**Canis lupus ERO1A Endoplasmic reticulum oxidoreductase 1 alpha**

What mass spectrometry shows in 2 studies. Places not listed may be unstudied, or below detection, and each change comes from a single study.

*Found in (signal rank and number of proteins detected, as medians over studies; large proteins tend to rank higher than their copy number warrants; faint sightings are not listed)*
endothelial colony-forming cells	#1200 of 7200 (1 study)
SI-6 cells (Canis lupus familiaris with Influenza A virus)	#640 of 1300 (1 study)
MDCK cells (Canis lupus familiaris with Influenza A virus)	#670 of 1300 (1 study)